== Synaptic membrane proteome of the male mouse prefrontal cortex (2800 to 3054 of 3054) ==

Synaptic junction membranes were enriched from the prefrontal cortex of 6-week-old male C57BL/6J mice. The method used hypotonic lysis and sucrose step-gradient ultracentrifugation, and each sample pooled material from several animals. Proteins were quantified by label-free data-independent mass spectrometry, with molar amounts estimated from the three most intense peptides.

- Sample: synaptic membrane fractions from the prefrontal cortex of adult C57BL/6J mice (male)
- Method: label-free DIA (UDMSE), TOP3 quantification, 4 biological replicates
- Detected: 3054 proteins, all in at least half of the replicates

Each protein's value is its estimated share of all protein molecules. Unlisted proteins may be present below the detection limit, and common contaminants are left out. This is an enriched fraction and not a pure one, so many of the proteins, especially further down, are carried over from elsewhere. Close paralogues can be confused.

2800. SH2 domain-containing protein 5 (Sh2d5) [27 ppm, annotated in: postsynaptic density]
2801. Eukaryotic translation elongation factor 1 epsilon-1 (Eef1e1) [27 ppm, annotated in: cytoplasm and nucleus]
2802. D-dopachrome decarboxylase (Ddt) [27 ppm, found in 3 of 4, annotated in: cytoplasm]
2803. Alpha/beta hydrolase domain-containing protein 17B (Abhd17b) [27 ppm, annotated in: cell membrane and recycling endosome membrane]
2804. U6 snRNA-associated Sm-like protein LSm8 (Lsm8) [27 ppm, annotated in: nucleus]
2805. Protein-arginine deiminase type-2 (Padi2) [27 ppm, annotated in: cytoplasm]
2806. Serine/threonine-protein kinase WNK2 (Wnk2) [27 ppm, annotated in: cytoplasm and cell membrane]
2807. Protein PRRC2A (Prrc2a) [27 ppm, found in 2 of 4, annotated in: cytoplasm and nucleus]
2808. Proteasome subunit beta type-3 (Psmb3) [27 ppm, found in 3 of 4, annotated in: cytoplasm and nucleus]
2809. Deaminated glutathione amidase (Nit1) [27 ppm, annotated in: mitochondrion and cytoplasm]
2810. Serine/threonine-protein kinase WNK1 (Wnk1) [27 ppm, found in 3 of 4, annotated in: cytoplasm and nucleus]
2811. Mitochondrial inner membrane protein Mpv17 (Mpv17) [26 ppm, found in 3 of 4, annotated in: mitochondrion]
2812. BMP/retinoic acid-inducible neural-specific protein 2 (Brinp2) [26 ppm, annotated in: secreted]
2813. Protein phosphatase 1 regulatory subunit 12B (Ppp1r12b) [26 ppm, annotated in: cytoplasm and cytoskeleton]
2814. Engulfment and cell motility protein 1 (Elmo1) [26 ppm, annotated in: cytoplasm and cell membrane]
2815. Raftlin-2 (Rftn2) [26 ppm, annotated in: cell membrane]
2816. Voltage-gated potassium channel KCNC1 (Kcnc1) [26 ppm, found in 2 of 4, annotated in: cell membrane and cell projection]
2817. Protein phosphatase 1 regulatory inhibitor subunit 16B (Ppp1r16b) [26 ppm, annotated in: cell membrane and nucleus]
2818. Trifunctional purine biosynthetic protein adenosine-3 (Gart) [26 ppm]
2819. Crk-like protein (Crkl) [26 ppm]
2820. Ras GTPase-activating protein 3 (Rasa3) [26 ppm]
2821. Ectopic P granules protein 5 homolog (Epg5) [26 ppm, annotated in: cytoplasm and perinuclear region]
2822. Tropomyosin alpha-4 chain (Tpm4) [26 ppm, annotated in: cytoplasm and cytoskeleton]
2823. Adenylate cyclase type 1 (Adcy1) [26 ppm, annotated in: membrane and cell membrane]
2824. Nuclear factor 1 X-type (Nfix) [26 ppm, annotated in: nucleus]
2825. Endonuclease G, mitochondrial (Endog) [25 ppm, annotated in: mitochondrion]
2826. Unconventional myosin-Id (Myo1d) [25 ppm, annotated in: cytoplasm and perikaryon]
2827. NADH-ubiquinone oxidoreductase chain 1 (Mtnd1) [25 ppm, found in 3 of 4, annotated in: mitochondrion]
2828. Nischarin (Nisch) [25 ppm, annotated in: cell membrane and cytoplasm]
2829. Oxysterol-binding protein-related protein 6 (Osbpl6) [25 ppm, annotated in: nucleus and cytoplasm]
2830. Endoplasmic reticulum membrane protein complex subunit 7 (Emc7) [25 ppm, annotated in: endoplasmic reticulum]
2831. Striatin-interacting proteins 2 (Strip2) [25 ppm, annotated in: cytoplasm]
2832. Mitochondrial pyruvate carrier 2 (Mpc2) [25 ppm, found in 2 of 4, annotated in: mitochondrion]
2833. Sodium-dependent dopamine transporter (Slc6a3) [25 ppm, annotated in: cell membrane and cell projection]
2834. E3 ubiquitin-protein ligase TRIP12 (Trip12) [25 ppm, found in 3 of 4, annotated in: nucleus and nucleoplasm]
2835. Kin of IRRE-like protein 3 (Kirrel3) [25 ppm, found in 3 of 4, annotated in: cell membrane and cell projection]
2836. DnaJ homolog subfamily C member 30, mitochondrial (Dnajc30) [24 ppm, annotated in: mitochondrion]
2837. A-kinase anchor protein 12 (Akap12) [24 ppm, annotated in: cytoplasm and cytoskeleton]
2838. RAS guanyl-releasing protein 2 (Rasgrp2) [24 ppm, annotated in: cytoplasm and cytosol]
2839. Cell adhesion molecule DSCAML1 (Dscaml1) [24 ppm, annotated in: cell membrane and synapse]
2840. Nuclear factor 1 B-type (Nfib) [24 ppm, annotated in: nucleus]
2841. Nucleolar transcription factor 1 (Ubtf) [24 ppm, found in 3 of 4, annotated in: nucleus and nucleolus]
2842. Ral GTPase-activating protein subunit beta (Ralgapb) [24 ppm]
2843. Kinesin-like protein KIF3B (Kif3b) [24 ppm, annotated in: cytoplasm and cytoskeleton]
2844. Putative hydrolase DDAH2 (Ddah2) [24 ppm, annotated in: cytoplasm and mitochondrion]
2845. Phosphoglycerate kinase 2 (Pgk2) [24 ppm, annotated in: cytoplasm]
2846. Cullin-3 (Cul3) [24 ppm, annotated in: nucleus and Golgi]
2847. Cytokine-like nuclear factor N-PAC (Glyr1) [24 ppm, annotated in: nucleus and chromosome]
2848. Lysosomal alpha-glucosidase (Gaa) [24 ppm, annotated in: lysosome]
2849. Inward rectifier potassium channel 16 (Kcnj16) [23 ppm, annotated in: membrane and basolateral cell membrane]
2850. Activated RNA polymerase II transcriptional coactivator p15 (Sub1) [23 ppm, annotated in: nucleus]
2851. High mobility group protein B1 (Hmgb1) [23 ppm, found in 2 of 4, annotated in: nucleus and cytoplasm]
2852. Tyrosine-protein kinase Lyn (Lyn) [23 ppm, annotated in: cell membrane and nucleus]
2853. Cell division cycle 5-like protein (Cdc5l) [23 ppm, annotated in: nucleus and cytoplasm]
2854. Adapter molecule crk (Crk) [23 ppm, annotated in: cytoplasm and cell membrane]
2855. Signal-induced proliferation-associated 1-like protein 3 (Sipa1l3) [23 ppm, annotated in: apical cell membrane]
2856. Alpha-ketoglutarate dehydrogenase component 4 (Kgd4) [23 ppm, found in 3 of 4, annotated in: mitochondrion]
2857. Mitogen-activated protein kinase kinase kinase 13 (Map3k13) [23 ppm, annotated in: cytoplasm and membrane]
2858. Programmed cell death protein 6 (Pdcd6) [23 ppm, annotated in: endoplasmic reticulum and cytoplasmic vesicle]
2859. Acetyl-CoA acetyltransferase, cytosolic (Acat2) [23 ppm, found in 2 of 4, annotated in: cytoplasm and cytosol]
2860. Voltage-gated potassium channel subunit beta-1 (Kcnab1) [23 ppm, annotated in: cytoplasm and membrane]
2861. Sepiapterin reductase (Spr) [23 ppm, annotated in: cytoplasm]
2862. Apoptotic chromatin condensation inducer in the nucleus (Acin1) [23 ppm, annotated in: nucleus and nucleoplasm]
2863. Tyrosine-protein phosphatase non-receptor type 2 (Ptpn2) [23 ppm, annotated in: endoplasmic reticulum and nucleus]
2864. Synaptojanin-2 (Synj2) [22 ppm, found in 3 of 4, annotated in: cytoplasm and cell membrane]
2865. Ras GTPase-activating-like protein IQGAP1 (Iqgap1) [22 ppm, found in 3 of 4, annotated in: cell membrane and nucleus]
2866. Cytochrome b-c1 complex subunit 9 (Uqcr10) [22 ppm, found in 3 of 4, annotated in: mitochondrion]
2867. Coatomer subunit gamma-1 (Copg1) [22 ppm, annotated in: cytoplasm and cytosol]
2868. FAD synthase (Flad1) [22 ppm, annotated in: cytoplasm]
2869. WASH complex subunit 2 (Washc2) [22 ppm, annotated in: early endosome membrane and cell membrane]
2870. Geranylgeranyl transferase type-2 subunit alpha (Rabggta) [22 ppm]
2871. Zinc finger homeobox protein 3 (Zfhx3) [22 ppm, annotated in: nucleus and cytoplasm]
2872. Peptidyl-prolyl cis-trans isomerase FKBP4 (Fkbp4) [22 ppm, annotated in: cytoplasm and cytosol]
2873. Ras suppressor protein 1 (Rsu1) [22 ppm, found in 3 of 4]
2874. Basement membrane-specific heparan sulfate proteoglycan core protein (Hspg2) [22 ppm, found in 3 of 4, annotated in: secreted and extracellular space]
2875. Serine/threonine-protein kinase Nek1 (Nek1) [22 ppm, found in 3 of 4, annotated in: nucleus and cytoplasm]
2876. General transcription factor 3C polypeptide 1 (Gtf3c1) [22 ppm, found in 3 of 4, annotated in: nucleus]
2877. Regulating synaptic membrane exocytosis protein 3 (Rims3) [22 ppm, found in 3 of 4, annotated in: synapse]
2878. Chloride intracellular channel protein 4 (Clic4) [22 ppm, annotated in: cytoplasm and cytoskeleton]
2879. 3'-5' RNA helicase YTHDC2 (Ythdc2) [22 ppm, annotated in: cytoplasm and perinuclear region]
2880. DDRGK domain-containing protein 1 (Ddrgk1) [22 ppm, found in 3 of 4, annotated in: endoplasmic reticulum]
2881. GDNF family receptor alpha-1 (Gfra1) [22 ppm, annotated in: cell membrane and Golgi]
2882. Lupus La protein homolog (Ssb) [21 ppm, annotated in: nucleus]
2883. WD repeat-containing protein 81 (Wdr81) [21 ppm, annotated in: early endosome membrane and late endosome membrane]
2884. Microtubule-associated tumor suppressor candidate 2 homolog (Mtus2) [21 ppm, annotated in: cytoplasm and cytoskeleton]
2885. Target of Myb1 membrane trafficking protein (Tom1) [21 ppm, annotated in: cytoplasm and endosome membrane]
2886. Glucose-6-phosphate 1-dehydrogenase X (G6pdx) [21 ppm, found in 3 of 4, annotated in: cytoplasm and cytosol]
2887. 1-phosphatidylinositol 4,5-bisphosphate phosphodiesterase beta-3 (Plcb3) [21 ppm, annotated in: cytoplasm and membrane]
2888. STE20/SPS1-related proline-alanine-rich protein kinase (Stk39) [21 ppm, found in 3 of 4, annotated in: cytoplasm and nucleus]
2889. Golgi phosphoprotein 3 (Golph3) [21 ppm, annotated in: Golgi and mitochondrion]
2890. Supervillin (Svil) [21 ppm, annotated in: cell membrane and cytoplasm]
2891. Large ribosomal subunit protein uL10m (Mrpl10) [21 ppm, found in 2 of 4, annotated in: mitochondrion]
2892. Mitochondrial import inner membrane translocase subunit TIM16 (Pam16) [21 ppm, annotated in: mitochondrion]
2893. Interleukin enhancer-binding factor 3 (Ilf3) [21 ppm, annotated in: nucleus and nucleolus]
2894. Rho guanine nucleotide exchange factor 17 (Arhgef17) [21 ppm, found in 3 of 4]
2895. Inactive phospholipase C-like protein 1 (Plcl1) [21 ppm, annotated in: cytoplasm]
2896. Exosome RNA helicase MTR4 (Mtrex) [21 ppm, annotated in: nucleus and nucleoplasm]
2897. Potassium voltage-gated channel subfamily B member 2 (Kcnb2) [21 ppm, annotated in: cell membrane and perikaryon]
2898. Splicing factor 3B subunit 1 (Sf3b1) [21 ppm, found in 3 of 4, annotated in: nucleus]
2899. Serine/threonine-protein phosphatase 4 regulatory subunit 4 (Ppp4r4) [20 ppm, annotated in: cytoplasm]
2900. Beta-arrestin-1 (Arrb1) [20 ppm, found in 3 of 4, annotated in: cytoplasm and nucleus]
2901. Lactoylglutathione lyase (Glo1) [20 ppm]
2902. Pyruvate kinase PKLR (Pklr) [20 ppm, found in 3 of 4]
2903. Ubiquitin-conjugating enzyme E2 N (Ube2n) [20 ppm, annotated in: nucleus and cytoplasm]
2904. Cytochrome P450 2S1 (Cyp2s1) [20 ppm, annotated in: endoplasmic reticulum and microsome membrane]
2905. Opalin (Opalin) [20 ppm, annotated in: cell membrane]
2906. Glutamate carboxypeptidase 2 (Folh1) [20 ppm, annotated in: cell membrane]
2907. Eukaryotic translation initiation factor 3 subunit A (Eif3a) [20 ppm, annotated in: cytoplasm and cytoskeleton]
2908. Potassium voltage-gated channel subfamily A member 3 (Kcna3) [20 ppm, annotated in: cell membrane]
2909. Mitogen-activated protein kinase kinase kinase 6 (Map3k6) [20 ppm, found in 3 of 4]
2910. Diacylglycerol kinase gamma (Dgkg) [20 ppm, found in 3 of 4, annotated in: membrane and cytoplasm]
2911. Inositol polyphosphate 5-phosphatase OCRL (Ocrl) [20 ppm, annotated in: cytoplasmic vesicle and phagosome membrane]
2912. BAG family molecular chaperone regulator 5 (Bag5) [20 ppm]
2913. Laminin subunit beta-2 (Lamb2) [19 ppm, annotated in: secreted and extracellular space]
2914. Coatomer subunit gamma-2 (Copg2) [19 ppm, annotated in: cytoplasm and cytosol]
2915. Aminoacyl tRNA synthase complex-interacting multifunctional protein 2 (Aimp2) [19 ppm, found in 3 of 4, annotated in: cytoplasm and cytosol]
2916. Myb-binding protein 1A (Mybbp1a) [19 ppm, annotated in: nucleus and nucleolus]
2917. Receptor-type tyrosine-protein phosphatase gamma (Ptprg) [19 ppm, annotated in: membrane]
2918. SWI/SNF-related matrix-associated actin-dependent regulator of chromatin subfamily A member 4 (Smarca4) [19 ppm, found in 3 of 4, annotated in: nucleus]
2919. Protein DEK (Dek) [19 ppm, found in 3 of 4, annotated in: nucleus]
2920. Mast/stem cell growth factor receptor Kit (Kit) [19 ppm, found in 3 of 4, annotated in: cell membrane and cytoplasm]
2921. Oxysterol-binding protein-related protein 2 (Osbpl2) [19 ppm, found in 3 of 4, annotated in: cytoplasm and cytosol]
2922. Glutamyl-tRNA(Gln) amidotransferase subunit B, mitochondrial (Gatb) [18 ppm, annotated in: mitochondrion]
2923. Transmembrane protein 266 (Tmem266) [18 ppm, annotated in: cell projection and dendrite]
2924. Voltage-dependent L-type calcium channel subunit beta-2 (Cacnb2) [18 ppm, annotated in: cell membrane and sarcolemma]
2925. Extended synaptotagmin-1 (Esyt1) [18 ppm, annotated in: endoplasmic reticulum and cell membrane]
2926. SLIT-ROBO Rho GTPase-activating protein 1 (Srgap1) [18 ppm]
2927. Haloacid dehalogenase-like hydrolase domain-containing protein 3 (Hdhd3) [18 ppm, found in 2 of 4]
2928. 14-3-3 protein sigma (Sfn) [18 ppm, annotated in: cytoplasm and nucleus]
2929. Sodium/hydrogen exchanger 1 (Slc9a1) [18 ppm, found in 3 of 4, annotated in: cell membrane and basolateral cell membrane]
2930. Roundabout homolog 1 (Robo1) [18 ppm, found in 3 of 4, annotated in: cell membrane and cell projection]
2931. Far upstream element-binding protein 1 (Fubp1) [18 ppm, annotated in: nucleus]
2932. Serine/arginine-rich splicing factor 7 (Srsf7) [17 ppm, found in 3 of 4, annotated in: nucleus and cytoplasm]
2933. SURP and G-patch domain-containing protein 2 (Sugp2) [17 ppm, found in 3 of 4, annotated in: nucleus]
2934. Protein angel homolog 2 (Angel2) [17 ppm]
2935. Multifunctional protein CAD (Cad) [17 ppm, annotated in: cytoplasm and nucleus]
2936. Fibroblast growth factor 12 (Fgf12) [17 ppm, annotated in: nucleus]
2937. Unconventional myosin-XV (Myo15a) [17 ppm, annotated in: cell projection and stereocilium]
2938. 26S proteasome non-ATPase regulatory subunit 13 (Psmd13) [17 ppm, found in 3 of 4]
2939. Acyl-protein thioesterase 2 (Lypla2) [17 ppm, found in 3 of 4, annotated in: cytoplasm]
2940. Copine-9 (Cpne9) [17 ppm]
2941. Protein RCC2 (Rcc2) [17 ppm, annotated in: nucleus and nucleolus]
2942. Platelet-activating factor acetylhydrolase IB subunit alpha2 (Pafah1b2) [17 ppm, found in 3 of 4, annotated in: cytoplasm]
2943. ADP-ribose glycohydrolase MACROD1 (Macrod1) [17 ppm, found in 2 of 4, annotated in: nucleus]
2944. Lipopolysaccharide-responsive and beige-like anchor protein (Lrba) [17 ppm, found in 3 of 4, annotated in: cell membrane and endoplasmic reticulum]
2945. Phosphatidylinositol 4-kinase type 2-alpha (Pi4k2a) [16 ppm, annotated in: Golgi and membrane raft]
2946. Zinc phosphodiesterase ELAC protein 2 (Elac2) [16 ppm, found in 2 of 4, annotated in: mitochondrion and nucleus]
2947. Hemoglobin subunit epsilon-Y2 (Hbb-y) [16 ppm]
2948. Clustered mitochondria protein homolog (Cluh) [16 ppm, annotated in: cytoplasm and cytoplasmic granule]
2949. Acetylcholinesterase (Ache) [16 ppm, annotated in: synapse and secreted]
2950. Regulator of G-protein signaling 9 (Rgs9) [16 ppm, found in 3 of 4, annotated in: membrane]
2951. Aldehyde dehydrogenase 1A1 (Aldh1a1) [16 ppm, annotated in: cytoplasm and cytosol]
2952. Jouberin (Ahi1) [16 ppm, annotated in: cytoplasm and cytoskeleton]
2953. Filamin-B (Flnb) [16 ppm, found in 2 of 4, annotated in: cytoplasm and cell cortex]
2954. Catenin alpha-3 (Ctnna3) [16 ppm, annotated in: cytoplasm and cytoskeleton]
2955. Bifunctional coenzyme A synthase (Coasy) [16 ppm, annotated in: cytoplasm and mitochondrion]
2956. Protein polybromo-1 (Pbrm1) [16 ppm, found in 3 of 4, annotated in: nucleus]
2957. Lysophosphatidic acid phosphatase type 6 (Acp6) [16 ppm, found in 3 of 4, annotated in: mitochondrion]
2958. Kinesin-like protein KIF2B (Kif2b) [15 ppm, found in 2 of 4, annotated in: cytoplasm and cytoskeleton]
2959. Calponin-3 (Cnn3) [15 ppm, found in 3 of 4]
2960. Serpin B6 (Serpinb6) [15 ppm, found in 2 of 4, annotated in: cytoplasm]
2961. Cullin-5 (Cul5) [15 ppm, found in 3 of 4, annotated in: nucleus]
2962. Alanine aminotransferase 2 (Gpt2) [15 ppm, found in 2 of 4]
2963. Dedicator of cytokinesis protein 6 (Dock6) [15 ppm, found in 3 of 4, annotated in: cytoplasm and perinuclear region]
2964. Pre-mRNA-processing factor 40 homolog A (Prpf40a) [15 ppm, found in 3 of 4, annotated in: nucleus]
2965. Membrane-associated guanylate kinase, WW and PDZ domain-containing protein 1 (Magi1) [14 ppm, found in 2 of 4, annotated in: cytoplasm and cell membrane]
2966. Solute carrier family 12 member 4 (Slc12a4) [14 ppm, found in 2 of 4, annotated in: cell membrane]
2967. Claudin-10 (Cldn10) [14 ppm, found in 2 of 4, annotated in: cell junction and tight junction]
2968. Regulation of nuclear pre-mRNA domain-containing protein 2 (Rprd2) [14 ppm]
2969. Tyrosine-protein phosphatase non-receptor type 13 (Ptpn13) [14 ppm, found in 3 of 4, annotated in: cytoplasm and cytoskeleton]
2970. Epidermal growth factor receptor substrate 15 (Eps15) [14 ppm, annotated in: cytoplasm and cell membrane]
2971. Leucine-rich repeat-containing protein 40 (Lrrc40) [14 ppm, found in 3 of 4]
2972. Excitatory amino acid transporter 4 (Slc1a6) [14 ppm, annotated in: cell membrane]
2973. B-cell CLL/lymphoma 9-like protein (Bcl9l) [14 ppm, found in 2 of 4, annotated in: nucleus]
2974. Protein Red (Ik) [14 ppm, found in 3 of 4, annotated in: nucleus and nucleoplasm]
2975. 2-hydroxyacyl-CoA lyase 2 (Ilvbl) [14 ppm, found in 2 of 4, annotated in: endoplasmic reticulum]
2976. GPI inositol-deacylase (Pgap1) [13 ppm, annotated in: endoplasmic reticulum]
2977. SWI/SNF-related matrix-associated actin-dependent regulator of chromatin subfamily E member 1 (Smarce1) [13 ppm, found in 3 of 4, annotated in: nucleus]
2978. Zinc finger protein 292 (Zfp292) [13 ppm, annotated in: nucleus]
2979. Kinesin-like protein KIF3C (Kif3c) [13 ppm, found in 3 of 4, annotated in: cytoplasm and cytoskeleton]
2980. Copine-2 (Cpne2) [13 ppm, annotated in: cytoplasm and nucleus]
2981. Large neutral amino acids transporter small subunit 2 (Slc7a8) [13 ppm, found in 3 of 4, annotated in: cell membrane and basolateral cell membrane]
2982. Protein SON (Son) [13 ppm, found in 2 of 4, annotated in: nucleus]
2983. Proteasome subunit beta type-5 (Psmb5) [13 ppm, found in 2 of 4, annotated in: cytoplasm and nucleus]
2984. Protein NLRC5 (Nlrc5) [13 ppm, found in 3 of 4, annotated in: cytoplasm]
2985. Trans-1,2-dihydrobenzene-1,2-diol dehydrogenase (Dhdh) [13 ppm]
2986. Brefeldin A-inhibited guanine nucleotide-exchange protein 1 (Arfgef1) [13 ppm, annotated in: cytoplasm and perinuclear region]
2987. Carbonic anhydrase 4 (Ca4) [13 ppm, found in 2 of 4, annotated in: cell membrane]
2988. ATP-dependent RNA helicase DHX15 (Dhx15) [13 ppm, found in 2 of 4, annotated in: nucleus and nucleolus]
2989. Ras-related protein Rab-13 (Rab13) [13 ppm, annotated in: cell membrane and cytoplasmic vesicle membrane]
2990. Putative RNA-binding protein Luc7-like 1 (Luc7l) [12 ppm, found in 3 of 4]
2991. Alpha-tubulin N-acetyltransferase 1 (Atat1) [12 ppm, found in 2 of 4, annotated in: cytoplasm and membrane]
2992. BAH and coiled-coil domain-containing protein 1 (Bahcc1) [12 ppm]
2993. Keratin, type I cytoskeletal 19 (Krt19) [12 ppm, found in 3 of 4]
2994. RAS protein activator like-3 (Rasal3) [12 ppm, found in 2 of 4, annotated in: cytoplasm and cell cortex]
2995. Protein-S-isoprenylcysteine O-methyltransferase (Icmt) [12 ppm, annotated in: endoplasmic reticulum]
2996. Patatin-like phospholipase domain-containing protein 6 (Pnpla6) [12 ppm, annotated in: endoplasmic reticulum]
2997. Glutathione S-transferase Mu 3 (Gstm3) [12 ppm, found in 3 of 4, annotated in: cytoplasm]
2998. SPARC (Sparc) [11 ppm, found in 3 of 4, annotated in: secreted and extracellular space]
2999. Kinesin-like protein KIF27 (Kif27) [11 ppm, found in 2 of 4, annotated in: cytoplasm and cytoskeleton]
3000. DNA polymerase zeta catalytic subunit (Rev3l) [11 ppm, found in 2 of 4, annotated in: nucleus]
3001. 5'(3')-deoxyribonucleotidase, mitochondrial (Nt5m) [11 ppm, found in 2 of 4, annotated in: mitochondrion]
3002. Tubulin polymerization-promoting protein family member 3 (Tppp3) [11 ppm, found in 2 of 4, annotated in: cytoplasm and cytoskeleton]
3003. Cerebellin-3 (Cbln3) [11 ppm, found in 3 of 4, annotated in: endoplasmic reticulum and Golgi]
3004. Endophilin-B1 (Sh3glb1) [11 ppm, found in 2 of 4, annotated in: cytoplasm and Golgi]
3005. DNA topoisomerase 2-beta (Top2b) [11 ppm, found in 3 of 4, annotated in: nucleus and nucleolus]
3006. ATP-binding cassette sub-family A member 2 (Abca2) [10 ppm, found in 2 of 4, annotated in: endosome membrane and lysosome]
3007. XK-related protein 7 (Xkr7) [10 ppm, found in 2 of 4, annotated in: cell membrane]
3008. Ras-related protein Rab-9B (Rab9b) [10 ppm, found in 2 of 4, annotated in: cell membrane and cytoplasmic vesicle]
3009. 5'-3' DNA helicase ZGRF1 (Zgrf1) [9.9 ppm, found in 2 of 4, annotated in: nucleus]
3010. Tyrosine-protein kinase Fer (Fer) [9.8 ppm, found in 3 of 4, annotated in: cytoplasm and cytoskeleton]
3011. Ras-related protein Rab-33B (Rab33b) [9.7 ppm, found in 2 of 4, annotated in: Golgi and preautophagosomal structure membrane]
3012. Protein SERAC1 (Serac1) [9.3 ppm, found in 2 of 4, annotated in: mitochondrion and endoplasmic reticulum]
3013. Cdc42 effector protein 1 (Cdc42ep1) [9.3 ppm, found in 2 of 4, annotated in: endomembrane system and cytoplasm]
3014. m7GpppX diphosphatase (Dcps) [9.2 ppm, found in 2 of 4, annotated in: cytoplasm and nucleus]
3015. Prostaglandin reductase-3 (Ptgr3) [9.1 ppm, found in 2 of 4, annotated in: peroxisome]
3016. GTP-binding protein REM 2 (Rem2) [9 ppm, found in 3 of 4, annotated in: cell membrane]
3017. Tubulin alpha chain-like 3 (Tubal3) [8.8 ppm, found in 3 of 4, annotated in: cytoplasm and cytoskeleton]
3018. Copine-8 (Cpne8) [8.7 ppm]
3019. ADP-ribosylation factor 2 (Arf2) [8.7 ppm, annotated in: Golgi]
3020. A-type potassium channel modulatory protein KCNIP1 (Kcnip1) [8.6 ppm, found in 3 of 4, annotated in: cell membrane and cytoplasm]
3021. Mitochondrial 10-formyltetrahydrofolate dehydrogenase (Aldh1l2) [8.2 ppm, found in 2 of 4, annotated in: mitochondrion]
3022. Serine/threonine-protein kinase OSR1 (Oxsr1) [8.2 ppm, found in 2 of 4, annotated in: cytoplasm]
3023. Troponin C, skeletal muscle (Tnnc2) [8 ppm, found in 2 of 4]
3024. Large ribosomal subunit protein mL62 (Mrpl58) [8 ppm, found in 2 of 4, annotated in: mitochondrion]
3025. Mitochondrial coenzyme A transporter SLC25A42 (Slc25a42) [7.5 ppm, found in 2 of 4, annotated in: mitochondrion]
3026. Annexin A4 (Anxa4) [7.4 ppm, found in 2 of 4, annotated in: zymogen granule membrane]
3027. 3-oxoacyl-[acyl-carrier-protein] reductase (Cbr4) [7.2 ppm, found in 2 of 4, annotated in: mitochondrion]
3028. Tropomodulin-3 (Tmod3) [7 ppm, found in 3 of 4, annotated in: cytoplasm and cytoskeleton]
3029. Small COPII coat GTPase SAR1B (Sar1b) [7 ppm, found in 2 of 4, annotated in: endoplasmic reticulum and Golgi]
3030. Septin-10 (Septin10) [6.7 ppm, found in 2 of 4, annotated in: cytoplasm and cytoskeleton]
3031. Exocyst complex component 2 (Exoc2) [6.6 ppm, found in 2 of 4, annotated in: midbody and midbody ring]
3032. Voltage-dependent L-type calcium channel subunit alpha-1D (Cacna1d) [6.2 ppm, found in 2 of 4, annotated in: membrane]
3033. Pleckstrin homology domain-containing family D member 1 (Plekhd1) [6.1 ppm, found in 2 of 4]
3034. TP53-binding protein 1 (Tp53bp1) [6.1 ppm, found in 2 of 4, annotated in: nucleus and chromosome]
3035. Glutaredoxin-2, mitochondrial (Glrx2) [5.9 ppm, found in 2 of 4, annotated in: mitochondrion and nucleus]
3036. Arf-GAP with Rho-GAP domain, ANK repeat and PH domain-containing protein 1 (Arap1) [5.7 ppm, found in 2 of 4, annotated in: cytoplasm and Golgi]
3037. Probable helicase senataxin (Setx) [5.6 ppm, found in 2 of 4, annotated in: nucleus and nucleoplasm]
3038. Ribosomal protein S6 kinase alpha-5 (Rps6ka5) [5.6 ppm, found in 2 of 4, annotated in: nucleus]
3039. Tyrosine-protein kinase BAZ1B (Baz1b) [5.6 ppm, found in 2 of 4, annotated in: nucleus]
3040. Collagen alpha-5(VI) chain (Col6a5) [5.5 ppm, found in 2 of 4, annotated in: secreted and extracellular space]
3041. Collagen alpha-6(VI) chain (Col6a6) [5.5 ppm, found in 2 of 4, annotated in: secreted and extracellular space]
3042. 26S proteasome non-ATPase regulatory subunit 14 (Psmd14) [5.5 ppm, found in 2 of 4]
3043. ARF GTPase-activating protein GIT2 (Git2) [5.4 ppm, found in 2 of 4]
3044. Chromobox protein homolog 5 (Cbx5) [5.3 ppm, found in 2 of 4, annotated in: nucleus and chromosome]
3045. Gamma-aminobutyric acid receptor subunit gamma-1 (Gabrg1) [5.3 ppm, found in 2 of 4, annotated in: postsynaptic cell membrane and cell membrane]
3046. Threonine--tRNA ligase 1, cytoplasmic (Tars1) [5.1 ppm, found in 2 of 4, annotated in: cytoplasm]
3047. DNA (cytosine-5)-methyltransferase 1 (Dnmt1) [4.7 ppm, found in 2 of 4, annotated in: nucleus and cytoplasm]
3048. Delphilin (Grid2ip) [4.6 ppm, found in 2 of 4, annotated in: postsynaptic cell membrane and cell projection]
3049. Sister chromatid cohesion protein PDS5 homolog B (Pds5b) [4.5 ppm, found in 2 of 4, annotated in: nucleus]
3050. Potassium voltage-gated channel subfamily A member 6 (Kcna6) [3.3 ppm, found in 2 of 4, annotated in: cell membrane]
3051. Complement C3 (C3) [3.3 ppm, found in 2 of 4, annotated in: secreted and cell surface]
3052. Keratin, type II cytoskeletal 8 (Krt8) [1.9 ppm, found in 2 of 4, annotated in: cytoplasm and nucleus]
3053. Serine/threonine-protein phosphatase 2A 55 kDa regulatory subunit B delta isoform (Ppp2r2d) [1.8 ppm, found in 2 of 4, annotated in: cytoplasm]
3054. Serine/threonine-protein phosphatase 2B catalytic subunit gamma isoform (Ppp3cc) [1.2 ppm, found in 2 of 4, annotated in: mitochondrion]